== prfA, Peptide chain release factor 1, Staphylococcus aureus [Q2FWE0] ==

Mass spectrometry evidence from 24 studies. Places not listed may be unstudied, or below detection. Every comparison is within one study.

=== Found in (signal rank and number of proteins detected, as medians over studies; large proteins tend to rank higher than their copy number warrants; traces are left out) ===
cultured cells — no. 320 of 1300 (21 studies, middle half 260 to 390)

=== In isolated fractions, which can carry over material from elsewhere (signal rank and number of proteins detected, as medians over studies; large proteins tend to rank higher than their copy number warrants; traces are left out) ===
cultured cells, cell surface — no. 180 of 750 (1 study)
cultured cells, culture medium — no. 190 of 800 (1 study)

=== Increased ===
secreted proteins (TCA-precipitated culture supernatant) of Staphylococcus aureus USA300 LAC grown in TSB for 15 h | xdrA mutant vs wild type, stationary phase (15 h) | 2.3-fold (n=3)

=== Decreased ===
S. aureus Newman cultured in TSB | crizotinib (0.5x MIC, 1 h) vs untreated | 1.5-fold (n=3)
ciprofloxacin-resistant Staphylococcus aureus (strain NCTC 8325 background) | A549 cell infection environment vs TSB medium | 1.6-fold (n=3)
culture supernatant (secretome) of methicillin-resistant Staphylococcus aureus MRSA-1369 grown in chemically defined medium | SS1045B (0.5 uM, 18 h) vs DMSO vehicle | 1.7-fold (n=3)
Staphylococcus aureus JE2 (MRSA) cultures grown on agar | growth in milk vs growth on BHI | 2.9-fold (n=5)
Staphylococcus aureus JE2 (MRSA) cultures grown on agar | growth in milk vs growth on bovine serum | 1.9-fold (n=5)

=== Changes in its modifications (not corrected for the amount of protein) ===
S28 phosphorylation (Q2FWE0): Staphylococcus aureus NCTC 8325 cells | acidic pH 5.5 vs pH 7.4, wild type | 2.5-fold lower (n=4)